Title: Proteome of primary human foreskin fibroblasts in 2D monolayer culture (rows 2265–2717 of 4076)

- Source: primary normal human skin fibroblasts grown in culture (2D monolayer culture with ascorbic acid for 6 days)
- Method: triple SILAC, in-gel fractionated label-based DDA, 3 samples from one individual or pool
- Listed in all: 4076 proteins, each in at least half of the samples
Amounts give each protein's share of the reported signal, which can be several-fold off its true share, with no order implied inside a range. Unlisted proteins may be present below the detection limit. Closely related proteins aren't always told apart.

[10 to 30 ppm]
gene,accession,protein
AAMP,Q13685,Angio-associated migratory cell protein
ACADSB,P45954,"Short/branched chain specific acyl-CoA dehydrogenase, mitochondrial"
ACIN1,Q9UKV3,Apoptotic chromatin condensation inducer in the nucleus
ACSF2,Q96CM8,"Medium-chain acyl-CoA ligase ACSF2, mitochondrial"
ADAM10,O14672,Disintegrin and metalloproteinase domain-containing protein 10
AFG2A,Q8NB90,ATPase family gene 2 protein homolog A
AKAP1,Q92667,"A-kinase anchor protein 1, mitochondrial"
ALDH3A2,P51648,Aldehyde dehydrogenase family 3 member A2
ALG5,Q9Y673,Dolichyl-phosphate beta-glucosyltransferase
ALG9,Q9H6U8,"Alpha-1,2-mannosyltransferase ALG9"
ALPP,P05187,"Alkaline phosphatase, placental type"
ANAPC1,Q9H1A4,Anaphase-promoting complex subunit 1
ANAPC7,Q9UJX3,Anaphase-promoting complex subunit 7
ANK1,P16157,Ankyrin-1
ANKMY2,Q8IV38,Ankyrin repeat and MYND domain-containing protein 2
ANKRD28,O15084,Serine/threonine-protein phosphatase 6 regulatory ankyrin repeat subunit A
ANKS1A,Q92625,Ankyrin repeat and SAM domain-containing protein 1A
AP1G2,O75843,AP-1 complex subunit gamma-like 2
AP3B1,O00203,AP-3 complex subunit beta-1
ARHGEF10,O15013,Rho guanine nucleotide exchange factor 10
ARHGEF40,Q8TER5,Rho guanine nucleotide exchange factor 40
ARID2,Q68CP9,AT-rich interactive domain-containing protein 2
ARIH1,Q9Y4X5,E3 ubiquitin-protein ligase ARIH1
ARMC6,Q6NXE6,Armadillo repeat-containing protein 6
ASCC2,Q9H1I8,Activating signal cointegrator 1 complex subunit 2
ASH2L,Q9UBL3,Set1/Ash2 histone methyltransferase complex subunit ASH2
ASL,P04424,Argininosuccinate lyase
ATAD3B,Q5T9A4,ATPase family AAA domain-containing protein 3B
ATP6V0A1,Q93050,V-type proton ATPase 116 kDa subunit a 1
ATP6V1D,Q9Y5K8,V-type proton ATPase subunit D
ATRIP,Q8WXE1,ATR-interacting protein
BAG2,O95816,BAG family molecular chaperone regulator 2
BCAM,P50895,Basal cell adhesion molecule
BCAT2,O15382,"Branched-chain-amino-acid aminotransferase, mitochondrial"
BCCIP,Q9P287,BRCA2 and CDKN1A-interacting protein
BCR,P11274,Breakpoint cluster region protein
BRAT1,Q6PJG6,Integrator complex assembly factor BRAT1
BYSL,Q13895,Bystin
C11orf68,Q9H3H3,UPF0696 protein C11orf68
C1S,P09871,Complement C1s subcomponent
CACNA2D1,P54289,Voltage-dependent calcium channel subunit alpha-2/delta-1
CASK,O14936,Peripheral plasma membrane protein CASK
CBL,P22681,E3 ubiquitin-protein ligase CBL
CCDC80,Q76M96,Coiled-coil domain-containing protein 80
CCNK,O75909,Cyclin-K
CDC27,P30260,Cell division cycle protein 27 homolog
CDC73,Q6P1J9,Parafibromin
CDIPT,O14735,CDP-diacylglycerol--inositol 3-phosphatidyltransferase
CDK5,Q00535,Cyclin-dependent kinase 5
CDS2,O95674,Phosphatidate cytidylyltransferase 2
CHD3,Q12873,Chromodomain-helicase-DNA-binding protein 3
CHMP1A,Q9HD42,Charged multivesicular body protein 1a
CHMP2B,Q9UQN3,Charged multivesicular body protein 2b
CIC,Q96RK0,Protein capicua homolog
CNBP,P62633,CCHC-type zinc finger nucleic acid binding protein
COG3,Q96JB2,Conserved oligomeric Golgi complex subunit 3
COG5,Q9UP83,Conserved oligomeric Golgi complex subunit 5
COL17A1,Q9UMD9,Collagen alpha-1(XVII) chain
CSNK2A1/CSNK2A3,P68400,Casein kinase II subunit alpha
CSTF1,Q05048,Cleavage stimulation factor subunit 1
CSTF2,P33240,Cleavage stimulation factor subunit 2
CSTF2T,Q9H0L4,Cleavage stimulation factor subunit 2 tau variant
CTDP1,Q9Y5B0,RNA polymerase II subunit A C-terminal domain phosphatase
CTHRC1,Q96CG8,Collagen triple helix repeat-containing protein 1
CUL7,Q14999,Cullin-7
CWC15,Q9P013,Spliceosome-associated protein CWC15 homolog
DAB2IP,Q5VWQ8,Disabled homolog 2-interacting protein
DAP3,P51398,Small ribosomal subunit protein mS29
DAPK3,O43293,Death-associated protein kinase 3
DCAF1,Q9Y4B6,DDB1- and CUL4-associated factor 1
DCAF6,Q58WW2,DDB1- and CUL4-associated factor 6
DDX3Y,O15523,ATP-dependent RNA helicase DDX3Y
DDX56,Q9NY93,Probable ATP-dependent RNA helicase DDX56
DENND2B,P78524,DENN domain-containing protein 2B
DENND4C,Q5VZ89,DENN domain-containing protein 4C
DFFA,O00273,DNA fragmentation factor subunit alpha
DHRS1,Q96LJ7,Dehydrogenase/reductase SDR family member 1
DHRS4,Q9BTZ2,Dehydrogenase/reductase SDR family member 4
DIP2B,Q9P265,Disco-interacting protein 2 homolog B
DKK1,O94907,Dickkopf-related protein 1
DLG5,Q8TDM6,Disks large homolog 5
DNAJB4,Q9UDY4,DnaJ homolog subfamily B member 4
DNAJC11,Q9NVH1,DnaJ homolog subfamily C member 11
DNAJC21,Q5F1R6,DnaJ homolog subfamily C member 21
DNAJC9,Q8WXX5,DnaJ homolog subfamily C member 9
DNM1,Q05193,Dynamin-1
DPF2,Q92785,Zinc finger protein ubi-d4
DRAP1,Q14919,Dr1-associated corepressor
ECHDC1,Q9NTX5,Ethylmalonyl-CoA decarboxylase
EEF2K,O00418,Eukaryotic elongation factor 2 kinase
EEFSEC,P57772,Selenocysteine-specific elongation factor
EHHADH,Q08426,Peroxisomal bifunctional enzyme
EHMT2,Q96KQ7,Histone-lysine N-methyltransferase EHMT2
ELP2,Q6IA86,Elongator complex protein 2
EMC2,Q15006,ER membrane protein complex subunit 2
EML1,O00423,Echinoderm microtubule-associated protein-like 1
EP400,Q96L91,E1A-binding protein p400
ERAP2,Q6P179,Endoplasmic reticulum aminopeptidase 2
ERGIC3,Q9Y282,Endoplasmic reticulum-Golgi intermediate compartment protein 3
ETFDH,Q16134,"Electron transfer flavoprotein-ubiquinone oxidoreductase, mitochondrial"
ETHE1,O95571,"Persulfide dioxygenase ETHE1, mitochondrial"
EXOSC3,Q9NQT5,Exosome complex component RRP40
EXOSC6,Q5RKV6,Exosome complex component MTR3
EXOSC7,Q15024,Exosome complex component RRP42
EXOSC8,Q96B26,Exosome complex component RRP43
EXOSC9,Q06265,Exosome complex component RRP45
FADS2,O95864,Acyl-CoA 6-desaturase
FAHD2A/FAHD2B,Q96GK7,"Oxaloacetate tautomerase FAHD2A, mitochondrial"
FAM50A,Q14320,Protein FAM50A
FAT1,Q14517,Protocadherin Fat 1
FBXL18,Q96ME1,F-box/LRR-repeat protein 18
FERMT1,Q9BQL6,Fermitin family homolog 1
FGD4,Q96M96,"FYVE, RhoGEF and PH domain-containing protein 4"
FHIP2A,Q5W0V3,FHF complex subunit HOOK interacting protein 2A
FN3KRP,Q9HA64,Ketosamine-3-kinase
FOXK1,P85037,Forkhead box protein K1
FRMD6,Q96NE9,FERM domain-containing protein 6
FRYL,O94915,Protein furry homolog-like
FZD7,O75084,Frizzled-7
GALE,Q14376,UDP-glucose 4-epimerase
GCLM,P48507,Glutamate--cysteine ligase regulatory subunit
GGCX,P38435,Vitamin K-dependent gamma-carboxylase
GIT1,Q9Y2X7,ARF GTPase-activating protein GIT1
GJA1,P17302,Gap junction alpha-1 protein
GNAQ,P50148,Guanine nucleotide-binding protein G(q) subunit alpha
GNB4,Q9HAV0,Guanine nucleotide-binding protein subunit beta-4
GNE,Q9Y223,Bifunctional UDP-N-acetylglucosamine 2-epimerase/N-acetylmannosamine kinase
GNL2,Q13823,Nucleolar GTP-binding protein 2
GOLT1B,Q9Y3E0,Vesicle transport protein GOT1B
GPKOW,Q92917,G-patch domain and KOW motifs-containing protein
GPN1,Q9HCN4,GPN-loop GTPase 1
GRK2,P25098,Beta-adrenergic receptor kinase 1
GRN,P28799,Progranulin
GRSF1,Q12849,G-rich sequence factor 1
GSK3A,P49840,Glycogen synthase kinase-3 alpha
GSTM3,P21266,Glutathione S-transferase Mu 3
GTF3C5,Q9Y5Q8,General transcription factor 3C polypeptide 5
GYG1,P46976,Glycogenin-1
GYS1,P13807,"Glycogen [starch] synthase, muscle"
HECTD3,Q5T447,E3 ubiquitin-protein ligase HECTD3
HELZ,P42694,Probable helicase with zinc finger domain
HELZ2,Q9BYK8,3'-5' exoribonuclease HELZ2
HLA-C,P10321,"HLA class I histocompatibility antigen, C alpha chain"
HMGA1,P17096,High mobility group protein HMG-I/HMG-Y
HMGCL,P35914,"Hydroxymethylglutaryl-CoA lyase, mitochondrial"
HNRNPLL,Q8WVV9,Heterogeneous nuclear ribonucleoprotein L-like
HPF1,Q9NWY4,Histone PARylation factor 1
HSD17B10,Q99714,3-hydroxyacyl-CoA dehydrogenase type-2
HSD17B11,Q8NBQ5,Estradiol 17-beta-dehydrogenase 11
HSPBP1,Q9NZL4,Hsp70-binding protein 1
IDH3G,P51553,"Isocitrate dehydrogenase [NAD] subunit gamma, mitochondrial"
IFI35,P80217,Interferon-induced 35 kDa protein
IGBP1,P78318,Immunoglobulin-binding protein 1
IKBKG,Q9Y6K9,NF-kappa-B essential modulator
ILKAP,Q9H0C8,Integrin-linked kinase-associated serine/threonine phosphatase 2C
INTS3,Q68E01,Integrator complex subunit 3
IRF2BPL,Q9H1B7,Probable E3 ubiquitin-protein ligase IRF2BPL
IRF3,Q14653,Interferon regulatory factor 3
ITGB5,P18084,Integrin beta-5
ITSN1,Q15811,Intersectin-1
ITSN2,Q9NZM3,Intersectin-2
IVD,P26440,"Isovaleryl-CoA dehydrogenase, mitochondrial"
JPT1,Q9UK76,Jupiter microtubule associated homolog 1
KDSR,Q06136,3-ketodihydrosphingosine reductase
KIAA1671,Q9BY89,Uncharacterized protein KIAA1671
KIF13B,Q9NQT8,Kinesin-like protein KIF13B
KIF1B,O60333,Kinesin-like protein KIF1B
KIRREL1,Q96J84,Kin of IRRE-like protein 1
KNTC1,P50748,Kinetochore-associated protein 1
KRI1,Q8N9T8,Protein KRI1 homolog
KRR1,Q13601,KRR1 small subunit processome component homolog
L3HYPDH,Q96EM0,Trans-3-hydroxy-L-proline dehydratase
LACTB2,Q53H82,Endoribonuclease LACTB2
LAMA4,Q16363,Laminin subunit alpha-4
LIMS2,Q7Z4I7,LIM and senescent cell antigen-like-containing domain protein 2
LNPK,Q9C0E8,Endoplasmic reticulum junction formation protein lunapark
LRCH3,Q96II8,DISP complex protein LRCH3
LRRC41,Q15345,Leucine-rich repeat-containing protein 41
LYAR,Q9NX58,Cell growth-regulating nucleolar protein
MAGEA4,P43358,Melanoma-associated antigen 4
MALT1,Q9UDY8,Mucosa-associated lymphoid tissue lymphoma translocation protein 1
MAN1B1,Q9UKM7,"Endoplasmic reticulum mannosyl-oligosaccharide 1,2-alpha-mannosidase"
MAP2K1,Q02750,Dual specificity mitogen-activated protein kinase kinase 1
MAP3K20,Q9NYL2,Mitogen-activated protein kinase kinase kinase 20
MAP7D3,Q8IWC1,MAP7 domain-containing protein 3
MAPKAPK2,P49137,MAP kinase-activated protein kinase 2
MCCC1,Q96RQ3,"Methylcrotonoyl-CoA carboxylase subunit alpha, mitochondrial"
MCMBP,Q9BTE3,Mini-chromosome maintenance complex-binding protein
MDN1,Q9NU22,Midasin
MED13,Q9UHV7,Mediator of RNA polymerase II transcription subunit 13
MED23,Q9ULK4,Mediator of RNA polymerase II transcription subunit 23
MEPCE,Q7L2J0,7SK snRNA methylphosphate capping enzyme
MESD,Q14696,LRP chaperone MESD
MFAP1,P55081,Microfibrillar-associated protein 1
MIDEAS,Q6PJG2,Mitotic deacetylase-associated SANT domain protein
MLEC,Q14165,Malectin
MORC2,Q9Y6X9,ATPase MORC2
MPG,P29372,DNA-3-methyladenine glycosylase
MPI,P34949,Mannose-6-phosphate isomerase
MPST,P25325,3-mercaptopyruvate sulfurtransferase
MPZL1,O95297,Myelin protein zero-like protein 1
MRPL19,P49406,Large ribosomal subunit protein bL19m
MRPL38,Q96DV4,Large ribosomal subunit protein mL38
MRPS18B,Q9Y676,Small ribosomal subunit protein mS40
MRPS31,Q92665,Small ribosomal subunit protein mS31
MRPS5,P82675,Small ribosomal subunit protein uS5m
MRPS9,P82933,Small ribosomal subunit protein uS9m
MRTFB,Q9ULH7,Myocardin-related transcription factor B
MRTO4,Q9UKD2,mRNA turnover protein 4 homolog
MT2A/MT1X/MT1G,P02795,Metallothionein-2
MTCL1,Q9Y4B5,Microtubule cross-linking factor 1
MTCL2,O94964,Microtubule cross-linking factor 2
MTMR10,Q9NXD2,Myotubularin-related protein 10
MTO1,Q9Y2Z2,"5-taurinomethyluridine-[tRNA] synthase subunit MTO1, mitochondrial"
MTSS2,Q765P7,Protein MTSS 2
MTX1,Q13505,Metaxin-1
MXRA7,P84157,Matrix-remodeling-associated protein 7
NAPRT,Q6XQN6,Nicotinate phosphoribosyltransferase
NAV1,Q8NEY1,Neuron navigator 1
NCAPG,Q9BPX3,Condensin complex subunit 3
NCBP3,Q53F19,Nuclear cap-binding protein subunit 3
NCOA7,Q8NI08,Nuclear receptor coactivator 7
NDUFA9,Q16795,"NADH dehydrogenase [ubiquinone] 1 alpha subcomplex subunit 9, mitochondrial"
NDUFS2,O75306,"NADH dehydrogenase [ubiquinone] iron-sulfur protein 2, mitochondrial"
NECTIN2,Q92692,Nectin-2
NEDD4,P46934,E3 ubiquitin-protein ligase NEDD4
NELFE,P18615,Negative elongation factor E
NFKB1,P19838,Nuclear factor NF-kappa-B p105 subunit
NHERF2,Q15599,Na(+)/H(+) exchange regulatory cofactor NHE-RF2
NMD3,Q96D46,60S ribosomal export protein NMD3
NOL9,Q5SY16,Polynucleotide 5'-hydroxyl-kinase NOL9
NPEPL1,Q8NDH3,Probable aminopeptidase NPEPL1
NSA2,O95478,Ribosome biogenesis protein NSA2 homolog
NT5C2,P49902,Cytosolic purine 5'-nucleotidase
NT5DC1,Q5TFE4,5'-nucleotidase domain-containing protein 1
NUB1,Q9Y5A7,NEDD8 ultimate buster 1
NUDCD3,Q8IVD9,NudC domain-containing protein 3
NUP43,Q8NFH3,Nucleoporin Nup43
NVL,O15381,Nuclear valosin-containing protein-like
OAS2,P29728,2'-5'-oligoadenylate synthase 2
OBSL1,O75147,Obscurin-like protein 1
OCRL,Q01968,Inositol polyphosphate 5-phosphatase OCRL
OS9,Q13438,Protein OS-9
OSGEP,Q9NPF4,tRNA N6-adenosine threonylcarbamoyltransferase
PAFAH1B2,P68402,Platelet-activating factor acetylhydrolase IB subunit alpha2
PAFAH1B3,Q15102,Platelet-activating factor acetylhydrolase IB subunit alpha1
PANK4,Q9NVE7,4'-phosphopantetheine phosphatase
PARD3,Q8TEW0,Partitioning defective 3 homolog
PARN,O95453,Poly(A)-specific ribonuclease PARN
PARP10,Q53GL7,Protein mono-ADP-ribosyltransferase PARP10
PATL1,Q86TB9,Protein PAT1 homolog 1
PCDHGB5/PCDHGB1/PCDHGB2,Q9Y5G0,Protocadherin gamma-B5
PCNP,Q8WW12,PEST proteolytic signal-containing nuclear protein
PDE4DIP,Q5VU43,Myomegalin
PDHX,O00330,"Pyruvate dehydrogenase protein X component, mitochondrial"
PEX14,O75381,Peroxisomal membrane protein PEX14
PHF3,Q92576,PHD finger protein 3
PHIP,Q8WWQ0,PH-interacting protein
PIGS,Q96S52,GPI-anchor transamidase component PIGS
PIK3C2A,O00443,Phosphatidylinositol 4-phosphate 3-kinase C2 domain-containing subunit alpha
PIK3R4,Q99570,Phosphoinositide 3-kinase regulatory subunit 4
PITPNA,Q00169,Phosphatidylinositol transfer protein alpha isoform
PKD2,Q13563,Polycystin-2
PKN1,Q16512,Serine/threonine-protein kinase N1
PLIN2,Q99541,Perilipin-2
PLPBP,O94903,Pyridoxal phosphate homeostasis protein
PLXNA1,Q9UIW2,Plexin-A1
PLXND1,Q9Y4D7,Plexin-D1
PNKP,Q96T60,Bifunctional polynucleotide phosphatase/kinase
PODN,Q7Z5L7,Podocan
POGLUT2,Q6UW63,Protein O-glucosyltransferase 2
POLDIP2,Q9Y2S7,Polymerase delta-interacting protein 2
POLR1B,Q9H9Y6,DNA-directed RNA polymerase I subunit RPA2
POLR2C,P19387,DNA-directed RNA polymerase II subunit RPB3
POLR3A,O14802,DNA-directed RNA polymerase III subunit RPC1
POLR3B,Q9NW08,DNA-directed RNA polymerase III subunit RPC2
POM121C,A8CG34,Nuclear envelope pore membrane protein POM 121C
PPAN,Q9NQ55,Suppressor of SWI4 1 homolog
PPCS,Q9HAB8,Phosphopantothenate--cysteine ligase
PPP1R12C,Q9BZL4,Protein phosphatase 1 regulatory subunit 12C
PPP1R2B/PPP1R2,Q6NXS1,Protein phosphatase inhibitor 2 family member B
PPP2CB,P62714,Serine/threonine-protein phosphatase 2A catalytic subunit beta isoform
PPP2R5A,Q15172,Serine/threonine-protein phosphatase 2A 56 kDa regulatory subunit alpha isoform
PPP6C,O00743,Serine/threonine-protein phosphatase 6 catalytic subunit
PPP6R2,O75170,Serine/threonine-protein phosphatase 6 regulatory subunit 2
PPT1,P50897,Palmitoyl-protein thioesterase 1
PQBP1,O60828,Polyglutamine-binding protein 1
PRAF2,O60831,PRA1 family protein 2
PRDX2,P32119,Peroxiredoxin-2
PRKAG1,P54619,5'-AMP-activated protein kinase subunit gamma-1
PRKAR2B,P31323,cAMP-dependent protein kinase type II-beta regulatory subunit
PRKD1,Q15139,Serine/threonine-protein kinase D1
PRORP,O15091,Mitochondrial ribonuclease P catalytic subunit
PRPS2,P11908,Ribose-phosphate pyrophosphokinase 2
PRRX1,P54821,Paired mesoderm homeobox protein 1
PRSS23,O95084,Serine protease 23
PSMB4,P28070,Proteasome subunit beta type-4
PSMB6,P28072,Proteasome subunit beta type-6
PSMG1,O95456,Proteasome assembly chaperone 1
PTGR3,Q8N4Q0,Prostaglandin reductase 3
PTMS,P20962,Parathymosin
PTPRK,Q15262,Receptor-type tyrosine-protein phosphatase kappa
PTTG1IP,P53801,Pituitary tumor-transforming gene 1 protein-interacting protein
PWP2,Q15269,Periodic tryptophan protein 2 homolog
QDPR,P09417,Dihydropteridine reductase
QNG1,Q5T6V5,Queuosine 5'-phosphate N-glycosylase/hydrolase
QRICH1,Q2TAL8,Transcriptional regulator QRICH1
QSOX1,O00391,Sulfhydryl oxidase 1
QTRT1,Q9BXR0,Queuine tRNA-ribosyltransferase catalytic subunit 1
RAB14,P61106,Ras-related protein Rab-14
RAB21,Q9UL25,Ras-related protein Rab-21
RAB32,Q13637,Ras-related protein Rab-32
RAC1/RAC3,P63000,Ras-related C3 botulinum toxin substrate 1
RALA,P11233,Ras-related protein Ral-A
RAP1A,P62834,Ras-related protein Rap-1A
RASA3,Q14644,Ras GTPase-activating protein 3
RBM19,Q9Y4C8,Probable RNA-binding protein 19
RBM25,P49756,RNA-binding protein 25
RBM5,P52756,RNA-binding protein 5
RDH11,Q8TC12,Retinol dehydrogenase 11
RFC2,P35250,Replication factor C subunit 2
RFC3,P40938,Replication factor C subunit 3
RFC4,P35249,Replication factor C subunit 4
RHOG,P84095,Rho-related GTP-binding protein RhoG
RIN1,Q13671,Ras and Rab interactor 1
RNF114,Q9Y508,E3 ubiquitin-protein ligase RNF114
RNMT,O43148,mRNA cap guanine-N(7) methyltransferase
RPA2,P15927,Replication protein A 32 kDa subunit
RPL27A,P46776,Large ribosomal subunit protein uL15
RPL31,P62899,Large ribosomal subunit protein eL31
RPL32,P62910,Large ribosomal subunit protein eL32
RPS18,P62269,Small ribosomal subunit protein uS13
RRAGC/RRAGD,Q9HB90,Ras-related GTP-binding protein C
RRAS2,P62070,Ras-related protein R-Ras2
SACS,Q9NZJ4,Sacsin
SASH1,O94885,SAM and SH3 domain-containing protein 1
SBF1,O95248,Myotubularin-related protein 5
SCAMP4,Q969E2,Secretory carrier-associated membrane protein 4
SCCPDH,Q8NBX0,Saccharopine dehydrogenase-like oxidoreductase
SCD,O00767,Stearoyl-CoA desaturase
SCP2,P22307,Sterol carrier protein 2
SDC2,P34741,Syndecan-2
SEC14L2,O76054,SEC14-like protein 2
SEC62,Q99442,Translocation protein SEC62
SENP3,Q9H4L4,Sentrin-specific protease 3
SERPINE2,P07093,Glia-derived nexin
SH3BP4,Q9P0V3,SH3 domain-binding protein 4
SHPK,Q9UHJ6,Sedoheptulokinase
SLC25A20,O43772,Mitochondrial carnitine/acylcarnitine carrier protein
SLC25A22,Q9H936,Mitochondrial glutamate carrier 1
SLC27A3,Q5K4L6,Long-chain fatty acid transport protein 3
SLC2A1,P11166,"Solute carrier family 2, facilitated glucose transporter member 1"
SLC30A1,Q9Y6M5,Proton-coupled zinc antiporter SLC30A1
SLC30A7,Q8NEW0,Zinc transporter 7
SLC33A1,O00400,Acetyl-coenzyme A transporter 1
SLC35B2,Q8TB61,Adenosine 3'-phospho 5'-phosphosulfate transporter 1
SLC38A2,Q96QD8,Sodium-coupled neutral amino acid symporter 2
SLC39A14,Q15043,Metal cation symporter ZIP14
SLC7A1,P30825,High affinity cationic amino acid transporter 1
SLC9A1,P19634,Sodium/hydrogen exchanger 1
SLFN11,Q7Z7L1,Schlafen family member 11
SLIT3,O75094,Slit homolog 3 protein
SMARCA2,P51531,SWI/SNF-related matrix-associated actin-dependent regulator of chromatin subfamily A member 2
SMARCB1,Q12824,SWI/SNF-related matrix-associated actin-dependent regulator of chromatin subfamily B member 1
SMARCD2,Q92925,SWI/SNF-related matrix-associated actin-dependent regulator of chromatin subfamily D member 2
SMTN,P53814,Smoothelin
SNRPB2,P08579,U2 small nuclear ribonucleoprotein B''
SNX27,Q96L92,Sorting nexin-27
SNX4,O95219,Sorting nexin-4
SON,P18583,Protein SON
SPTLC2,O15270,Serine palmitoyltransferase 2
SRBD1,Q8N5C6,S1 RNA-binding domain-containing protein 1
STAM2,O75886,Signal transducing adapter molecule 2
STAMBP,O95630,STAM-binding protein
STAT5B,P51692,Signal transducer and activator of transcription 5B
STAU2,Q9NUL3,Double-stranded RNA-binding protein Staufen homolog 2
STK38,Q15208,Serine/threonine-protein kinase 38
STXBP1,P61764,Syntaxin-binding protein 1
SYAP1,Q96A49,Synapse-associated protein 1
SYNC,Q9H7C4,Syncoilin
SYNE2,Q8WXH0,Nesprin-2
TACC1,O75410,Transforming acidic coiled-coil-containing protein 1
TASOR2,Q5VWN6,Protein TASOR 2
TATDN1,Q6P1N9,Deoxyribonuclease TATDN1
TBC1D23,Q9NUY8,TBC1 domain family member 23
TBC1D4,O60343,TBC1 domain family member 4
TCAF1,Q9Y4C2,TRPM8 channel-associated factor 1
TCOF1,Q13428,Treacle protein
TENM3,Q9P273,Teneurin-3
TERF2IP,Q9NYB0,Telomeric repeat-binding factor 2-interacting protein 1
TEX10,Q9NXF1,Testis-expressed protein 10
TGFBR3,Q03167,Transforming growth factor beta receptor type 3
THOC1,Q96FV9,THO complex subunit 1
THOC6,Q86W42,THO complex subunit 6
THUMPD1,Q9NXG2,THUMP domain-containing protein 1
TIGAR,Q9NQ88,"Fructose-2,6-bisphosphatase TIGAR"
TKFC,Q3LXA3,Triokinase/FMN cyclase
TM9SF3,Q9HD45,Transmembrane 9 superfamily member 3
TM9SF4,Q92544,Transmembrane 9 superfamily member 4
TMED10,P49755,Transmembrane emp24 domain-containing protein 10
TMEM87A,Q8NBN3,Transmembrane protein 87A
TNFRSF11B,O00300,Tumor necrosis factor receptor superfamily member 11B
TNRC6B,Q9UPQ9,Trinucleotide repeat-containing gene 6B protein
TOLLIP,Q9H0E2,Toll-interacting protein
TOX4,O94842,TOX high mobility group box family member 4
TPBG,Q13641,Trophoblast glycoprotein
TRAFD1,O14545,TRAF-type zinc finger domain-containing protein 1
TRIP11,Q15643,Thyroid receptor-interacting protein 11
TRIP13,Q15645,Pachytene checkpoint protein 2 homolog
TRMT1L,Q7Z2T5,tRNA (guanine(27)-N(2))-dimethyltransferase
TRPV2,Q9Y5S1,Transient receptor potential cation channel subfamily V member 2
TSFM,P43897,"Elongation factor Ts, mitochondrial"
TST,Q16762,Thiosulfate sulfurtransferase
TTC27,Q6P3X3,Tetratricopeptide repeat protein 27
TTYH3,Q9C0H2,Protein tweety homolog 3
TUBGCP3,Q96CW5,Gamma-tubulin complex component 3
TUT7,Q5VYS8,Terminal uridylyltransferase 7
TXNRD2,Q9NNW7,"Thioredoxin reductase 2, mitochondrial"
UBA5,Q9GZZ9,Ubiquitin-like modifier-activating enzyme 5
UBE2N/UBE2NL,P61088,Ubiquitin-conjugating enzyme E2 N
UBE2O,Q9C0C9,(E3-independent) E2 ubiquitin-conjugating enzyme
UBR2,Q8IWV8,E3 ubiquitin-protein ligase UBR2
UBXN7,O94888,UBX domain-containing protein 7
UHRF1,Q96T88,E3 ubiquitin-protein ligase UHRF1
UPF2,Q9HAU5,Regulator of nonsense transcripts 2
USP19,O94966,Ubiquitin carboxyl-terminal hydrolase 19
VAPB,O95292,Vesicle-associated membrane protein-associated protein B/C
VIPAS39,Q9H9C1,Spermatogenesis-defective protein 39 homolog
VPS11,Q9H270,Vacuolar protein sorting-associated protein 11 homolog
VPS16,Q9H269,Vacuolar protein sorting-associated protein 16 homolog
VPS26C,O14972,Vacuolar protein sorting-associated protein 26C
VPS39,Q96JC1,Vam6/Vps39-like protein
VPS4A,Q9UN37,Vacuolar protein sorting-associated protein 4A
VPS50,Q96JG6,Syndetin
VPS52,Q8N1B4,Vacuolar protein sorting-associated protein 52 homolog
VPS53,Q5VIR6,Vacuolar protein sorting-associated protein 53 homolog
VTI1B,Q9UEU0,Vesicle transport through interaction with t-SNAREs homolog 1B
WASH3P/WASH2P/WASHC1,C4AMC7,Putative WAS protein family homolog 3
WDR26,Q9H7D7,WD repeat-containing protein 26
WDR43,Q15061,WD repeat-containing protein 43
WDR46,O15213,WD repeat-containing protein 46
WDR48,Q8TAF3,WD repeat-containing protein 48
WIZ,O95785,Protein Wiz
WLS,Q5T9L3,Protein wntless homolog
WRNIP1,Q96S55,ATPase WRNIP1
WTAP,Q15007,Pre-mRNA-splicing regulator WTAP
XAB2,Q9HCS7,Pre-mRNA-splicing factor SYF1
XPC,Q01831,DNA repair protein complementing XP-C cells
YIF1B,Q5BJH7,Protein YIF1B
YY1,P25490,Transcriptional repressor protein YY1
ZFYVE16,Q7Z3T8,Zinc finger FYVE domain-containing protein 16
ZSWIM8,A7E2V4,Zinc finger SWIM domain-containing protein 8
ZZEF1,O43149,Zinc finger ZZ-type and EF-hand domain-containing protein 1